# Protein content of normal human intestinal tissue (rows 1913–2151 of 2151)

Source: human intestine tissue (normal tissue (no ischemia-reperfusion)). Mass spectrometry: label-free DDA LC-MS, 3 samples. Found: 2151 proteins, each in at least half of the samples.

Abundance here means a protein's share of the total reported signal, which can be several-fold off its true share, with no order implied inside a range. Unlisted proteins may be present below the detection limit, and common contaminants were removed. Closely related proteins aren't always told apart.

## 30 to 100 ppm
CHCHD6
LSM3
SND1

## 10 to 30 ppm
ABCB1
ABI1
ACADSB
AGRN
AHSA1
AKAP13
ALDH1A3
ALDH7A1
APIP
APOL1
ARHGAP18
ARL1
ARPC1A
ARRB1
ATXN2
BAD
BCL10
BIN2
BRD4
C11orf96
C1orf21
C1QB
C1R
C1S
C4BPB
C6
C8B
C9orf78
CA13
CACNA2D1
CAMK2D
CAPN5
CASK
CBX1
CCAR1
CCDC28A
CD163L1
CD2
CDC5L
CDK5RAP3
CHCHD10
CNOT3
COL12A1
COL15A1
COL5A1
COMMD9
COPE
COPS4
CPD
CPN2
CPSF6
CRELD2
CSTF2/CSTF2T
CYGB
CYP2S1
DAD1
DAZAP1
DDX1
DERA
DHRS4/DHRS4L1
DLGAP4
DNAJC3
DNAJC9
DNM1L
DPP7
DUSP3
ECM1
EIF3C/EIF3CL
EIF3F
ENOPH1
EPPK1
EPS15L1
ERGIC1
ESYT1
FCER1G
FNTA
G6PD
GAB1
GALT
GAR1
GATA4
GCLM
GGH
GIMAP4
GLS
GMPPB
GOLGA4
GOLGB1
GPD2
GSTT1
HDDC2
HLA-F
HMGCL
HMOX2
HNRNPR
HSPA2
HTATSF1
HUWE1
IGFBP6
IK
INF2
INPP5D
IPO5
ISCU
ISYNA1
ITGAM
ITGB3
ITPA
IWS1
KIF13B
L1CAM
LBH
LBP
LEMD2
LNPEP
LPIN2
LSM6
LYN
LYVE1
MARK2
MAT2B
MATN2
ME1
MEAK7
MGAT1
MIA2
MPC2
MRC1
MRPL17
MRPL41
MUC17
MYH10
MYOF
NCSTN
NDRG2
NDUFA13
NDUFAF4
NDUFB8
NDUFS2
NELFE
NFYA
NIBAN1
NID2
NIT1
NNT
NOP58
NPC1L1
NSF
NT5DC1
NUCKS1
OSBP
PAM16
PARP1
PARP4
PAXX
PFDN5
PGM3
PHF5A
PHGDH
PITPNB
PKIB
PLD3
PLEKHO2
PPP1R12C
PPP1R18
PPP2R2A/PPP2R2D
PPP3CA
PPP5C
PPP6R3
PRKCA/PRKCB
PRKCD
PSMD11
PSMD13
PSMD6
PSME3
PSPC1
PTGFRN
PTK2
PUM1
PXN
QARS1
QNG1
RAB21
RAB27A
RBM17
RBM47
RILP
RMDN1
RMDN3
RNF181
ROCK2
RPS6KA3
RRAS2
SAMM50
SCG5
SERPINA7
SF3A1
SFXN1
SGCD
SLC27A4
SLC43A2
SNRPB/SNRPN
SORBS2
SPCS3
SPINT2
SRPRB
SSH3
SSR4
STAT6
STBD1
TAF10
TARDBP
TBCB
TCEAL4
TECR
TMEM43
TMT1B
TOMM70
TSSC4
TWF2
UBE2G2
UBE2K
UBE2M
UBXN1
USP10
USP14
VBP1
VPS25
VPS26A
WASH3P/WASH2P
ZDHHC5
ZFP91
ZMAT2
ZNF787

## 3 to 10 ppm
AP1G1
RBM42